Signal-induced proliferation-associated 1-like protein 1 (Sipa1l1), Rattus norvegicus [O35412]

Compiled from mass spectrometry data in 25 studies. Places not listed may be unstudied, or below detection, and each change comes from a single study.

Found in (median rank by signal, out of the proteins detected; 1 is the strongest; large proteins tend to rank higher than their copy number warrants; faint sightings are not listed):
- lateral septum  #460 of 3800 (1 study)
- frontal cortex  #720 of 6700 (1 study)
- medial prefrontal cortex  #1100 of 4500 (1 study)
- hippocampus  #1500 of 5200 (6 studies, 880 to 2200)
- cerebral cortex  #1400 of 3900 (1 study)
- nucleus accumbens  #1800 of 5900 (2 studies, 860 to 2800)
- medial amygdala  #1700 of 4500 (1 study)
- brain  #1900 of 3900 (3 studies, 1000 to 2600)
- neocortex  #1800 of 3300 (1 study)
- bone marrow mesenchymal stromal cells  #3300 of 7300 (1 study)
- spinal cord  #3800 of 6600 (3 studies, 2400 to 4000)
- neurointermediate lobe of pituitary  #4000 of 7400 (2 studies, 3300 to 4700)
- kidney tubules  #3800 of 5900 (1 study)
- glomerulus  #4200 of 6200 (1 study)
- INS-1E cells  #5900 of 10000 (1 study)

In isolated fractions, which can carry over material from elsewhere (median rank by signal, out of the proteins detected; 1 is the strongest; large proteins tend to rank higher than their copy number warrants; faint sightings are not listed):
- frontal cortex, synaptosomes  #700 of 6700 (1 study)
- INS-1E cells, nucleus  #1400 of 9300 (1 study)

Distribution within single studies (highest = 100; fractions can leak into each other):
- fractions of INS-1E cells: nucleus 100, whole 7, cytoplasm 4, membranes 3

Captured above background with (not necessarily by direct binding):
- Cypher-BioID2 pull-down vs BioID2 alone [streptavidin pull-downs of biotinylated proteins from neonatal rat ventricular cardiomyocytes expressing BioID2]: 5.1x (n=3)

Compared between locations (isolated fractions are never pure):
- nucleus vs total lysate [Rattus norvegicus INS-1E cells]: 14x higher (n=3)

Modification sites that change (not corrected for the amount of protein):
- S1188 phosphorylation (O35412): hyperosmotic stress vs untreated [differentiated rat L6 myotubes]: 1.5x lower (n=3)
- S1220 phosphorylation (O35412): hyperosmotic stress vs untreated [differentiated rat L6 myotubes]: 2.1x lower (n=3)
- S1408 and/or S1411 phosphorylation (O35412): DNP vs untreated [differentiated rat L6 myotubes]: 1.9x higher (n=4)
- S1408 and/or S1411 phosphorylation (O35412): aripiprazole vs untreated [differentiated rat L6 myotubes]: 2.3x higher (n=4)
- S1451 phosphorylation (O35412): hyperosmotic stress vs untreated [differentiated rat L6 myotubes]: 3.6x lower (n=3)
- S1572 phosphorylation (O35412): hyperosmotic stress vs untreated [differentiated rat L6 myotubes]: 1.7x lower (n=3)
- S1583 phosphorylation (O35412): aripiprazole vs untreated [differentiated rat L6 myotubes]: 2.7x lower (n=4)
- S1586 phosphorylation (O35412): thapsigargin vs untreated [differentiated rat L6 myotubes]: 2.2x lower (n=4)
- S1609 phosphorylation (O35412): hyperosmotic stress vs untreated [differentiated rat L6 myotubes]: 2x lower (n=3)
- S1726 phosphorylation (O35412): hyperosmotic stress vs untreated [differentiated rat L6 myotubes]: 1.8x lower (n=3)
- S1729 phosphorylation (O35412): hyperosmotic stress vs untreated [differentiated rat L6 myotubes]: 1.7x lower (n=3)
- S1752 phosphorylation (O35412): hyperosmotic stress vs untreated [differentiated rat L6 myotubes]: 1.7x higher (n=3)
- S176 phosphorylation (O35412): hyperosmotic stress vs untreated [differentiated rat L6 myotubes]: 2.3x lower (n=3)
- S288 phosphorylation (O35412): hyperosmotic stress vs untreated [differentiated rat L6 myotubes]: 2x higher (n=3)
- T1591 phosphorylation (O35412): thapsigargin vs untreated [differentiated rat L6 myotubes]: 7.3x lower (n=4)